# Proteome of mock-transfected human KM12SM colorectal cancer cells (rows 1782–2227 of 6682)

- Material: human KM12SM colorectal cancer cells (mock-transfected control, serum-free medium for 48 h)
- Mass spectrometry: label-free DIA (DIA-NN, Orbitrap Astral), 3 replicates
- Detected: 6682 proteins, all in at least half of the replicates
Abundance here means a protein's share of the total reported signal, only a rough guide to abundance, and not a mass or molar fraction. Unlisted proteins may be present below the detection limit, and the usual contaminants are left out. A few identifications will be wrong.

ATP13A1 (Endoplasmic reticulum transmembrane helix translocase): 84 ppm; COX15 (Heme A synthase COX15): 84 ppm; IDE (Insulin-degrading enzyme): 84 ppm; ZW10 (Centromere/kinetochore protein zw10 homolog): 84 ppm; NUDT2 (Bis(5'-nucleosyl)-tetraphosphatase [asymmetrical]): 84 ppm; ADD3 (Gamma-adducin): 84 ppm; PDCL3 (Phosducin-like protein 3): 84 ppm; CLTA (Clathrin light chain A): 83 ppm; GGA2 (ADP-ribosylation factor-binding protein GGA2): 83 ppm; DRG2 (Developmentally-regulated GTP-binding protein 2): 83 ppm; SH3BGRL3 (SH3 domain-binding glutamic acid-rich-like protein 3): 83 ppm; COQ6 (Ubiquinone biosynthesis monooxygenase COQ6, mitochondrial): 83 ppm; RPS29 (Small ribosomal subunit protein uS14): 83 ppm; CISD1 (CDGSH iron-sulfur domain-containing protein 1): 83 ppm; MRPL22 (Large ribosomal subunit protein uL22m): 83 ppm; EEF1A2 (Elongation factor 1-alpha 2): 83 ppm; UCK2 (Uridine-cytidine kinase 2): 83 ppm; AK6 (Adenylate kinase isoenzyme 6): 83 ppm; RBM17 (Splicing factor 45): 83 ppm; GNL1 (Guanine nucleotide-binding protein-like 1): 83 ppm.
PPP2R5E (Serine/threonine-protein phosphatase 2A 56 kDa regulatory subunit epsilon isoform): 83 ppm; CAMK1D (Calcium/calmodulin-dependent protein kinase type 1D): 83 ppm; UNG (Uracil-DNA glycosylase): 83 ppm; AMPD2 (AMP deaminase 2): 83 ppm; ASH2L (Set1/Ash2 histone methyltransferase complex subunit ASH2): 82 ppm; EIF1B/EIF1 (Eukaryotic translation initiation factor 1b): 82 ppm; PRPF4 (U4/U6 small nuclear ribonucleoprotein Prp4): 82 ppm; NCEH1 (Neutral cholesterol ester hydrolase 1): 82 ppm; YBX3 (Y-box-binding protein 3): 82 ppm; PRKAG1 (5'-AMP-activated protein kinase subunit gamma-1): 82 ppm; SMYD5 (Protein-lysine N-trimethyltransferase SMYD5): 82 ppm; PITHD1 (PITH domain-containing protein 1): 82 ppm; TARS2 (Threonine--tRNA ligase, mitochondrial): 82 ppm; ESRP1 (Epithelial splicing regulatory protein 1): 82 ppm; TOR3A (Torsin-3A): 82 ppm; MYO18A (Unconventional myosin-XVIIIa): 82 ppm; UBTF (Nucleolar transcription factor 1): 82 ppm; ACTBL2 (Beta-actin-like protein 2): 81 ppm; COPS6 (COP9 signalosome complex subunit 6): 81 ppm; CHDH (Choline dehydrogenase, mitochondrial): 81 ppm.
RBMX (RNA-binding motif protein, X chromosome): 81 ppm; BCL7C (B-cell CLL/lymphoma 7 protein family member C): 81 ppm; AHNAK (Neuroblast differentiation-associated protein AHNAK): 81 ppm; PPIL1 (Peptidyl-prolyl cis-trans isomerase-like 1): 81 ppm; SCO2 (Protein SCO2 homolog, mitochondrial): 81 ppm; KIF3B (Kinesin-like protein KIF3B): 81 ppm; RAP2B (Ras-related protein Rap-2b): 81 ppm; ZFR (Zinc finger RNA-binding protein): 81 ppm; DLG1 (Disks large homolog 1): 81 ppm; POLR1D (DNA-directed RNA polymerases I and III subunit RPAC2): 80 ppm; PUM3 (Pumilio homolog 3): 80 ppm; CDH17 (Cadherin-17): 80 ppm; MRPL4 (Large ribosomal subunit protein uL4m): 80 ppm; CASP6 (Caspase-6): 80 ppm; GRWD1 (Glutamate-rich WD repeat-containing protein 1): 80 ppm; CNOT1 (CCR4-NOT transcription complex subunit 1): 80 ppm; LACTB2 (Endoribonuclease LACTB2): 80 ppm; APPL1 (DCC-interacting protein 13-alpha): 80 ppm; WDR3 (WD repeat-containing protein 3): 80 ppm; MRPL46 (Large ribosomal subunit protein mL46): 80 ppm.
GLYR1 (Cytokine-like nuclear factor N-PAC): 80 ppm; SULF2 (Extracellular sulfatase Sulf-2): 80 ppm; FLNC (Filamin-C): 80 ppm; NIFK (MKI67 FHA domain-interacting nucleolar phosphoprotein): 80 ppm; SCAF4 (SR-related and CTD-associated factor 4): 80 ppm; POLR1B (DNA-directed RNA polymerase I subunit RPA2): 80 ppm; RANBP3 (Ran-binding protein 3): 80 ppm; COPS5 (COP9 signalosome complex subunit 5): 80 ppm; TPD52 (Tumor protein D52): 80 ppm; NUP210 (Nuclear pore membrane glycoprotein 210): 79 ppm; CORO7 (Coronin-7): 79 ppm; CRAT (Carnitine O-acetyltransferase): 79 ppm; PSEN1 (Presenilin-1): 79 ppm; NLE1 (Notchless protein homolog 1): 79 ppm; PINX1 (PIN2/TERF1-interacting telomerase inhibitor 1): 79 ppm; PPP6C (Serine/threonine-protein phosphatase 6 catalytic subunit): 79 ppm; WASF2 (Actin-binding protein WASF2): 79 ppm; SACM1L (Phosphatidylinositol-3-phosphatase SAC1): 79 ppm; LRRC57 (Leucine-rich repeat-containing protein 57): 79 ppm; SNX1 (Sorting nexin-1): 79 ppm.
PCYT2 (Ethanolamine-phosphate cytidylyltransferase): 79 ppm; FUCA2 (Plasma alpha-L-fucosidase): 79 ppm; NOP14 (Nucleolar protein 14): 79 ppm; ATXN2 (Ataxin-2): 79 ppm; ATP7A (Copper-transporting ATPase 1): 79 ppm; FNBP1L (Formin-binding protein 1-like): 79 ppm; NT5C (5'(3')-deoxyribonucleotidase, cytosolic type): 78 ppm; AGTPBP1 (Cytosolic carboxypeptidase 1): 78 ppm; PRKAA1 (5'-AMP-activated protein kinase catalytic subunit alpha-1): 78 ppm; ERI3 (ERI1 exoribonuclease 3): 78 ppm; AAAS (Aladin): 78 ppm; PLK1 (Serine/threonine-protein kinase PLK1): 78 ppm; DHRS4 (Dehydrogenase/reductase SDR family member 4): 78 ppm; ARPC1A (Actin-related protein 2/3 complex subunit 1A): 78 ppm; GBF1 (Golgi-specific brefeldin A-resistance guanine nucleotide exchange factor 1): 78 ppm; SPRYD4 (SPRY domain-containing protein 4): 78 ppm; SNTB2 (Beta-2-syntrophin): 78 ppm; PRPF3 (U4/U6 small nuclear ribonucleoprotein Prp3): 78 ppm; SPCS3 (Signal peptidase complex subunit 3): 78 ppm; TXNRD2 (Thioredoxin reductase 2, mitochondrial): 78 ppm.
SMNDC1 (Survival of motor neuron-related-splicing factor 30): 78 ppm; GIPC1 (PDZ domain-containing protein GIPC1): 78 ppm; STAG2 (Cohesin subunit SA-2): 78 ppm; PRKRA (Interferon-inducible double-stranded RNA-dependent protein kinase activator A): 78 ppm; UBXN1 (UBX domain-containing protein 1): 77 ppm; ADI1 (Acireductone dioxygenase): 77 ppm; HNRNPLL (Heterogeneous nuclear ribonucleoprotein L-like): 77 ppm; FDXR (NADPH:adrenodoxin oxidoreductase, mitochondrial): 77 ppm; SERPINB6 (Serpin B6): 77 ppm; GPATCH4 (G patch domain-containing protein 4): 77 ppm; UFD1 (Ubiquitin recognition factor in ER-associated degradation protein 1): 77 ppm; COPS7A (COP9 signalosome complex subunit 7a): 77 ppm; COG8 (Conserved oligomeric Golgi complex subunit 8): 77 ppm; OCIAD2 (OCIA domain-containing protein 2): 77 ppm; ECPAS (Proteasome adapter and scaffold protein ECM29): 77 ppm; CDK5RAP3 (CDK5 regulatory subunit-associated protein 3): 77 ppm; NPAS2 (Neuronal PAS domain-containing protein 2): 77 ppm; MRPL24 (Large ribosomal subunit protein uL24m): 77 ppm; TMX2 (Thioredoxin-related transmembrane protein 2): 77 ppm; CYHR1 (Cysteine and histidine-rich protein 1): 77 ppm.
POLR1E (DNA-directed RNA polymerase I subunit RPA49): 76 ppm; COQ5 (2-methoxy-6-polyprenyl-1,4-benzoquinol methylase, mitochondrial): 76 ppm; LGALS3 (Galectin-3): 76 ppm; KPNA1 (Importin subunit alpha-5): 76 ppm; PDP1 ([Pyruvate dehydrogenase [acetyl-transferring]]-phosphatase 1, mitochondrial): 76 ppm; STOM (Stomatin): 76 ppm; TMED1 (Transmembrane emp24 domain-containing protein 1): 76 ppm; NUP54 (Nucleoporin p54): 76 ppm; ARPC5L (Actin-related protein 2/3 complex subunit 5-like protein): 76 ppm; UBFD1 (Ubiquitin domain-containing protein UBFD1): 76 ppm; PCYT1A (Choline-phosphate cytidylyltransferase A): 76 ppm; MRPL21 (Large ribosomal subunit protein bL21m): 76 ppm; NPC1 (NPC intracellular cholesterol transporter 1): 76 ppm; TATDN1 (Deoxyribonuclease TATDN1): 76 ppm; MYO1B (Unconventional myosin-Ib): 76 ppm; USP7 (Ubiquitin carboxyl-terminal hydrolase 7): 76 ppm; DOLPP1 (Dolichyldiphosphatase 1): 76 ppm; LIMA1 (LIM domain and actin-binding protein 1): 76 ppm; MRPL55 (Large ribosomal subunit protein mL55): 76 ppm; NT5DC1 (5'-nucleotidase domain-containing protein 1): 76 ppm.
ST14 (Suppressor of tumorigenicity 14 protein): 75 ppm; CD47 (Leukocyte surface antigen CD47): 75 ppm; KLHDC4 (Kelch domain-containing protein 4): 75 ppm; SURF6 (Surfeit locus protein 6): 75 ppm; PDLIM5 (PDZ and LIM domain protein 5): 75 ppm; PRRC2C (Protein PRRC2C): 75 ppm; MACROH2A1 (Core histone macro-H2A.1): 75 ppm; DNMT1 (DNA (cytosine-5)-methyltransferase 1): 75 ppm; TMEM11 (Transmembrane protein 11, mitochondrial): 75 ppm; IPO9 (Importin-9): 75 ppm; GNS (N-acetylglucosamine-6-sulfatase): 75 ppm; PLD3 (5'-3' exonuclease PLD3): 75 ppm; PUS7 (Pseudouridylate synthase 7 homolog): 75 ppm; PMPCA (Mitochondrial-processing peptidase subunit alpha): 75 ppm; KPNA4 (Importin subunit alpha-3): 75 ppm; CLU (Clusterin): 75 ppm; NSFL1C (NSFL1 cofactor p47): 75 ppm; CDK9 (Cyclin-dependent kinase 9): 75 ppm; PDLIM1 (PDZ and LIM domain protein 1): 75 ppm; PCCB (Propionyl-CoA carboxylase beta chain, mitochondrial): 75 ppm.
PDHX (Pyruvate dehydrogenase protein X component, mitochondrial): 75 ppm; GPHN (Gephyrin): 75 ppm; C11orf98 (Uncharacterized protein C11orf98): 75 ppm; ZNF638 (Zinc finger protein 638): 74 ppm; PPP4C (Serine/threonine-protein phosphatase 4 catalytic subunit): 74 ppm; PHLDA1 (Pleckstrin homology-like domain family A member 1): 74 ppm; NUP160 (Nuclear pore complex protein Nup160): 74 ppm; MYO1C (Unconventional myosin-Ic): 74 ppm; AMPD3 (AMP deaminase 3): 74 ppm; DNAJC19 (Mitochondrial import inner membrane translocase subunit TIM14): 74 ppm; FTSJ3 (pre-rRNA 2'-O-ribose RNA methyltransferase FTSJ3): 74 ppm; GNE (Bifunctional UDP-N-acetylglucosamine 2-epimerase/N-acetylmannosamine kinase): 74 ppm; NBN (Nibrin): 74 ppm; SYNGR2 (Synaptogyrin-2): 74 ppm; RETSAT (All-trans-retinol 13,14-reductase): 74 ppm; ADGRE5 (Adhesion G protein-coupled receptor E5): 74 ppm; TMEM30A (Cell cycle control protein 50A): 74 ppm; LRRFIP1 (Leucine-rich repeat flightless-interacting protein 1): 74 ppm; IMPDH1 (Inosine-5'-monophosphate dehydrogenase 1): 74 ppm; MFAP1 (Microfibrillar-associated protein 1): 73 ppm.
RTN3 (Reticulon-3): 73 ppm; BABAM2 (BRISC and BRCA1-A complex member 2): 73 ppm; CPSF2 (Cleavage and polyadenylation specificity factor subunit 2): 73 ppm; ATE1 (Arginyl-tRNA--protein transferase 1): 73 ppm; LARP4B (La-related protein 4B): 73 ppm; FDFT1 (Squalene synthase): 73 ppm; GPKOW (G-patch domain and KOW motifs-containing protein): 73 ppm; SH2D4A (SH2 domain-containing protein 4A): 73 ppm; DUSP12 (Dual specificity protein phosphatase 12): 73 ppm; PELO (Protein pelota homolog): 72 ppm; MOB4 (MOB-like protein phocein): 72 ppm; PAPOLA (Poly(A) polymerase alpha): 72 ppm; FLYWCH2 (FLYWCH family member 2): 72 ppm; FHL2 (Four and a half LIM domains protein 2): 72 ppm; PPIH (Peptidyl-prolyl cis-trans isomerase H): 72 ppm; NPC2 (NPC intracellular cholesterol transporter 2): 72 ppm; TRNT1 (CCA tRNA nucleotidyltransferase 1, mitochondrial): 72 ppm; MRPL41 (Large ribosomal subunit protein mL41): 72 ppm; MEPCE (7SK snRNA methylphosphate capping enzyme): 72 ppm; MACROD1 (ADP-ribose glycohydrolase MACROD1): 72 ppm.
HPS1 (BLOC-3 complex member HPS1): 72 ppm; EMC8 (ER membrane protein complex subunit 8): 72 ppm; GTF2B (Transcription initiation factor IIB): 72 ppm; PTPN21 (Tyrosine-protein phosphatase non-receptor type 21): 72 ppm; ANKHD1 (Ankyrin repeat and KH domain-containing protein 1): 71 ppm; THOC2 (THO complex subunit 2): 71 ppm; PLOD1 (Procollagen-lysine,2-oxoglutarate 5-dioxygenase 1): 71 ppm; UBAP2L (Ubiquitin-associated protein 2-like): 71 ppm; SAFB2 (Scaffold attachment factor B2): 71 ppm; NMI (N-myc-interactor): 71 ppm; IGBP1 (Immunoglobulin-binding protein 1): 71 ppm; VPS28 (Vacuolar protein sorting-associated protein 28 homolog): 71 ppm; SRPRB (Signal recognition particle receptor subunit beta): 71 ppm; LARP4 (La-related protein 4): 71 ppm; PPP4R3A (Serine/threonine-protein phosphatase 4 regulatory subunit 3A): 71 ppm; MEMO1 (Protein MEMO1): 71 ppm; PGK2 (Phosphoglycerate kinase 2): 71 ppm; MRPL43 (Large ribosomal subunit protein mL43): 71 ppm; EXOSC5 (Exosome complex component RRP46): 71 ppm; AGMAT (Guanidino acid hydrolase, mitochondrial): 71 ppm.
NDUFA6 (NADH dehydrogenase [ubiquinone] 1 alpha subcomplex subunit 6): 71 ppm; GYS1 (Glycogen [starch] synthase, muscle): 71 ppm; ADNP (Activity-dependent neuroprotector homeobox protein): 70 ppm; GALNT1 (Polypeptide N-acetylgalactosaminyltransferase 1): 70 ppm; UPF2 (Regulator of nonsense transcripts 2): 70 ppm; MYL6 (Myosin light polypeptide 6): 70 ppm; GORASP1 (Golgi reassembly-stacking protein 1): 70 ppm; DPCD (Protein DPCD): 70 ppm; LIG3 (DNA ligase 3): 70 ppm; EI24 (Etoposide-induced protein 2.4 homolog): 70 ppm; MRPL18 (Large ribosomal subunit protein uL18m): 70 ppm; GOSR1 (Golgi SNAP receptor complex member 1): 70 ppm; SCAMP2 (Secretory carrier-associated membrane protein 2): 70 ppm; GOPC (Golgi-associated PDZ and coiled-coil motif-containing protein): 70 ppm; RTF1 (RNA polymerase-associated protein RTF1 homolog): 70 ppm; MRPL48 (Large ribosomal subunit protein mL48): 70 ppm; GOLPH3 (Golgi phosphoprotein 3): 70 ppm; POLR2M (DNA-directed RNA polymerase II subunit GRINL1A): 69 ppm; EXOSC6 (Exosome complex component MTR3): 69 ppm; CSTF3 (Cleavage stimulation factor subunit 3): 69 ppm.
MAPRE2 (Microtubule-associated protein RP/EB family member 2): 69 ppm; CCNH (Cyclin-H): 69 ppm; INF2 (Inverted formin-2): 69 ppm; POLD3 (DNA polymerase delta subunit 3): 69 ppm; UTP3 (Something about silencing protein 10): 69 ppm; ITGA2 (Integrin alpha-2): 69 ppm; GHDC (GH3 domain-containing protein): 69 ppm; SWAP70 (Switch-associated protein 70): 69 ppm; PTPRF (Receptor-type tyrosine-protein phosphatase F): 69 ppm; UGT8 (2-hydroxyacylsphingosine 1-beta-galactosyltransferase): 69 ppm; ASB6 (Ankyrin repeat and SOCS box protein 6): 69 ppm; DDI2 (Protein DDI1 homolog 2): 69 ppm; CSK (Tyrosine-protein kinase CSK): 69 ppm; NIF3L1 (NIF3-like protein 1): 69 ppm; GCLM (Glutamate--cysteine ligase regulatory subunit): 69 ppm; TFB2M (Dimethyladenosine transferase 2, mitochondrial): 69 ppm; RBM26 (RNA-binding protein 26): 69 ppm; KYAT3 (Kynurenine--oxoglutarate transaminase 3): 69 ppm; CASP3 (Caspase-3): 69 ppm; GOLM1 (Golgi membrane protein 1): 69 ppm.
NT5DC3 (5'-nucleotidase domain-containing protein 3): 69 ppm; GAA (Lysosomal alpha-glucosidase): 69 ppm; NDUFB4 (NADH dehydrogenase [ubiquinone] 1 beta subcomplex subunit 4): 69 ppm; EIF2B4 (Translation initiation factor eIF2B subunit delta): 69 ppm; KDM1A (Lysine-specific histone demethylase 1A): 69 ppm; KIF13B (Kinesin-like protein KIF13B): 69 ppm; SUPT6H (Transcription elongation factor SPT6): 68 ppm; BRI3BP (BRI3-binding protein): 68 ppm; UBAC2 (Ubiquitin-associated domain-containing protein 2): 68 ppm; IWS1 (Protein IWS1 homolog): 68 ppm; POLD1 (DNA polymerase delta catalytic subunit): 68 ppm; UQCC1 (Ubiquinol-cytochrome c reductase complex assembly factor 1): 68 ppm; LAS1L (Ribosomal biogenesis protein LAS1L): 68 ppm; ZNF106 (Zinc finger protein 106): 68 ppm; CWF19L1 (CWF19-like protein 1): 68 ppm; TRIM2 (Tripartite motif-containing protein 2): 68 ppm; TFB1M (Dimethyladenosine transferase 1, mitochondrial): 68 ppm; HCCS (Holocytochrome c-type synthase): 68 ppm; TMEM70 (Transmembrane protein 70, mitochondrial): 68 ppm; DDX54 (ATP-dependent RNA helicase DDX54): 68 ppm.
CRYL1 (Lambda-crystallin homolog): 68 ppm; MRPL1 (Large ribosomal subunit protein uL1m): 68 ppm; FUCA1 (Tissue alpha-L-fucosidase): 68 ppm; DR1 (Protein Dr1): 68 ppm; PKN2 (Serine/threonine-protein kinase N2): 68 ppm; CDV3 (Protein CDV3 homolog): 68 ppm; ARL6IP4 (ADP-ribosylation factor-like protein 6-interacting protein 4): 67 ppm; PPP1R12A (Protein phosphatase 1 regulatory subunit 12A): 67 ppm; CHORDC1 (Cysteine and histidine-rich domain-containing protein 1): 67 ppm; PEG10 (Retrotransposon-derived protein PEG10): 67 ppm; CCDC12 (Coiled-coil domain-containing protein 12): 67 ppm; SPATA20 (Spermatogenesis-associated protein 20): 67 ppm; OSBPL8 (Oxysterol-binding protein-related protein 8): 67 ppm; SNX9 (Sorting nexin-9): 67 ppm; SLC17A5 (Sialin): 67 ppm; HGS (Hepatocyte growth factor-regulated tyrosine kinase substrate): 67 ppm; PES1 (Pescadillo homolog): 67 ppm; MBNL1 (Muscleblind-like protein 1): 67 ppm; MRPS12 (Small ribosomal subunit protein uS12m): 67 ppm; PLEKHA1 (Pleckstrin homology domain-containing family A member 1): 67 ppm.
ISG15 (Ubiquitin-like protein ISG15): 67 ppm; ACOX1 (Peroxisomal acyl-coenzyme A oxidase 1): 67 ppm; NTPCR (Cancer-related nucleoside-triphosphatase): 67 ppm; MGAT2 (Alpha-1,6-mannosyl-glycoprotein 2-beta-N-acetylglucosaminyltransferase): 67 ppm; EIF2AK2 (Interferon-induced, double-stranded RNA-activated protein kinase): 67 ppm; NHERF1 (Na(+)/H(+) exchange regulatory cofactor NHE-RF1): 67 ppm; NOA1 (Nitric oxide-associated protein 1): 67 ppm; HMGN1 (Non-histone chromosomal protein HMG-14): 67 ppm; ACYP1 (Acylphosphatase-1): 67 ppm; IPO7 (Importin-7): 67 ppm; RER1 (Protein RER1): 67 ppm; QTRT1 (Queuine tRNA-ribosyltransferase catalytic subunit 1): 67 ppm; UBE2H (Ubiquitin-conjugating enzyme E2 H): 66 ppm; EMC7 (Endoplasmic reticulum membrane protein complex subunit 7): 66 ppm; AGL (Glycogen debranching enzyme): 66 ppm; RABGEF1 (Rab5 GDP/GTP exchange factor): 66 ppm; GGH (Gamma-glutamyl hydrolase): 66 ppm; KHDRBS3 (KH domain-containing, RNA-binding, signal transduction-associated protein 3): 66 ppm; CAPZA2 (F-actin-capping protein subunit alpha-2): 66 ppm; C11orf54 (Ester hydrolase C11orf54): 66 ppm.
POLR2C (DNA-directed RNA polymerase II subunit RPB3): 66 ppm; C1orf122 (Uncharacterized protein C1orf122): 66 ppm; PSMB8 (Proteasome subunit beta type-8): 66 ppm; CLPX (ATP-dependent clpX-like chaperone, mitochondrial): 66 ppm; SMTN (Smoothelin): 66 ppm; DNAJC10 (DnaJ homolog subfamily C member 10): 66 ppm; GSDMD (Gasdermin-D): 66 ppm; ATG16L1 (Autophagy-related protein 16-1): 66 ppm; GOLGA2 (Golgin subfamily A member 2): 66 ppm; IDH3G (Isocitrate dehydrogenase [NAD] subunit gamma, mitochondrial): 66 ppm; ILKAP (Integrin-linked kinase-associated serine/threonine phosphatase 2C): 66 ppm; ARFIP2 (Arfaptin-2): 66 ppm; FN3KRP (Ketosamine-3-kinase): 65 ppm; GOLGA3 (Golgin subfamily A member 3): 65 ppm; PUM1 (Pumilio homolog 1): 65 ppm; OSBPL3 (Oxysterol-binding protein-related protein 3): 65 ppm; DNPEP (Aspartyl aminopeptidase): 65 ppm; APP (Amyloid-beta precursor protein): 65 ppm; NIPSNAP1 (Protein NipSnap homolog 1): 65 ppm; NOC4L (Nucleolar complex protein 4 homolog): 65 ppm.
PSME3IP1 (PSME3-interacting protein): 65 ppm; SMC2 (Structural maintenance of chromosomes protein 2): 65 ppm; HOOK1 (Protein Hook homolog 1): 65 ppm; AKR7A3 (Aldo-keto reductase family 7 member A3): 65 ppm; NAPRT (Nicotinate phosphoribosyltransferase): 65 ppm; RPP38 (Ribonuclease P protein subunit p38): 65 ppm; RBM47 (RNA-binding protein 47): 65 ppm; MRPL10 (Large ribosomal subunit protein uL10m): 65 ppm; ATXN10 (Ataxin-10): 65 ppm; NIBAN1 (Protein Niban 1): 65 ppm; PFN2 (Profilin-2): 65 ppm; FUS (RNA-binding protein FUS): 65 ppm; RBM28 (RNA-binding protein 28): 65 ppm; SEPHS1 (Selenide, water dikinase 1): 65 ppm; ACOT8 (Acyl-coenzyme A thioesterase 8): 65 ppm; SCRN1 (Secernin-1): 65 ppm; UBA3 (NEDD8-activating enzyme E1 catalytic subunit): 65 ppm; DCTD (Deoxycytidylate deaminase): 64 ppm; TMEM245 (Transmembrane protein 245): 64 ppm; SEC23IP (SEC23-interacting protein): 64 ppm.
NIPBL (Nipped-B-like protein): 64 ppm; AARS2 (Alanine--tRNA ligase, mitochondrial): 64 ppm; TMEM106B (Transmembrane protein 106B): 64 ppm; UACA (Uveal autoantigen with coiled-coil domains and ankyrin repeats): 64 ppm; SEC63 (Translocation protein SEC63 homolog): 64 ppm; LAMB1 (Laminin subunit beta-1): 64 ppm; MRPS2 (Small ribosomal subunit protein uS2m): 64 ppm; SLC30A1 (Proton-coupled zinc antiporter SLC30A1): 64 ppm; APLP2 (Amyloid beta precursor like protein 2): 64 ppm; HMGCS1 (Hydroxymethylglutaryl-CoA synthase, cytoplasmic): 64 ppm; PDS5B (Sister chromatid cohesion protein PDS5 homolog B): 64 ppm; MRPL13 (Large ribosomal subunit protein uL13m): 64 ppm; SRPRA (Signal recognition particle receptor subunit alpha): 64 ppm; SMPD4 (Sphingomyelin phosphodiesterase 4): 64 ppm; ECI2 (Enoyl-CoA delta isomerase 2): 64 ppm; CALB2 (Calretinin): 64 ppm; GSTP1 (Glutathione S-transferase P): 64 ppm; MTHFD1L (Monofunctional C1-tetrahydrofolate synthase, mitochondrial): 64 ppm; FERMT1 (Fermitin family homolog 1): 64 ppm; RRP1 (Ribosomal RNA processing protein 1 homolog A): 64 ppm.
NUP35 (Nucleoporin NUP35): 64 ppm; PNPLA8 (Calcium-independent phospholipase A2-gamma): 64 ppm; TGFB1I1 (Transforming growth factor beta-1-induced transcript 1 protein): 63 ppm; AACS (Acetoacetyl-CoA synthetase): 63 ppm; MRPS21 (Small ribosomal subunit protein bS21m): 63 ppm; SRI (Sorcin): 63 ppm; MPRIP (Myosin phosphatase Rho-interacting protein): 63 ppm; CPSF3 (Cleavage and polyadenylation specificity factor subunit 3): 63 ppm; PIGS (GPI-anchor transamidase component PIGS): 63 ppm; MARK2 (Serine/threonine-protein kinase MARK2): 63 ppm; HEXIM1 (Protein HEXIM1): 63 ppm; TMUB1 (Transmembrane and ubiquitin-like domain-containing protein 1): 63 ppm; EXOC7 (Exocyst complex component 7): 63 ppm; STK10 (Serine/threonine-protein kinase 10): 63 ppm; CPVL (Probable serine carboxypeptidase CPVL): 63 ppm; LMAN2L (VIP36-like protein): 63 ppm; PURB (Transcriptional regulator protein Pur-beta): 63 ppm; MMUT (Methylmalonyl-CoA mutase, mitochondrial): 63 ppm; OSBP2 (Oxysterol-binding protein 2): 63 ppm; RCC1L (RCC1-like G exchanging factor-like protein): 63 ppm.
TRAPPC3 (Trafficking protein particle complex subunit 3): 63 ppm; CUL3 (Cullin-3): 63 ppm; RABGGTB (Geranylgeranyl transferase type-2 subunit beta): 63 ppm; PLRG1 (Pleiotropic regulator 1): 63 ppm; MAIP1 (m-AAA protease-interacting protein 1, mitochondrial): 63 ppm; RRAS2 (Ras-related protein R-Ras2): 63 ppm; UBL4A (Ubiquitin-like protein 4A): 63 ppm; AP3M1 (AP-3 complex subunit mu-1): 63 ppm; AGPAT5 (1-acyl-sn-glycerol-3-phosphate acyltransferase epsilon): 63 ppm; PALLD (Palladin): 63 ppm; EML1 (Echinoderm microtubule-associated protein-like 1): 62 ppm; MCMBP (Mini-chromosome maintenance complex-binding protein): 62 ppm; MTPAP (Poly(A) RNA polymerase, mitochondrial): 62 ppm; POLR1G (DNA-directed RNA polymerase I subunit RPA34): 62 ppm; CLDN3 (Claudin-3): 62 ppm; SH3GLB1 (Endophilin-B1): 62 ppm; PTP4A1 (Protein tyrosine phosphatase type IVA 1): 62 ppm; NUDT9 (ADP-ribose pyrophosphatase, mitochondrial): 62 ppm; RCL1 (RNA 3'-terminal phosphate cyclase-like protein): 62 ppm; SIN3A (Paired amphipathic helix protein Sin3a): 62 ppm.
MRPL47 (Large ribosomal subunit protein uL29m): 62 ppm; DNAJB6 (DnaJ homolog subfamily B member 6): 62 ppm; DDX50 (ATP-dependent RNA helicase DDX50): 62 ppm; VPS4B (Vacuolar protein sorting-associated protein 4B): 62 ppm; EHD1 (EH domain-containing protein 1): 62 ppm; STX4 (Syntaxin-4): 62 ppm; HBS1L (HBS1-like protein): 62 ppm; DENND4C (DENN domain-containing protein 4C): 62 ppm; SCLY (Selenocysteine lyase): 62 ppm; HDAC2 (Histone deacetylase 2): 62 ppm; RP2 (Protein XRP2): 62 ppm; SARS2 (Serine--tRNA ligase, mitochondrial): 62 ppm; LDLR (Low-density lipoprotein receptor): 62 ppm; LSM8 (U6 snRNA-associated Sm-like protein LSm8): 62 ppm; CCDC134 (Coiled-coil domain-containing protein 134): 61 ppm; RMDN3 (Regulator of microtubule dynamics protein 3): 61 ppm; TRIP10 (Cdc42-interacting protein 4): 61 ppm; NCAPD2 (Condensin complex subunit 1): 61 ppm; RPIA (Ribose-5-phosphate isomerase): 61 ppm; MORF4L1 (Mortality factor 4-like protein 1): 61 ppm.
VPS4A (Vacuolar protein sorting-associated protein 4A): 61 ppm; ACBD3 (Golgi resident protein GCP60): 61 ppm; EHHADH (Peroxisomal bifunctional enzyme): 61 ppm; RPF2 (Ribosome production factor 2 homolog): 61 ppm; EGFR (Epidermal growth factor receptor): 61 ppm; CLNS1A (Methylosome subunit pICln): 61 ppm.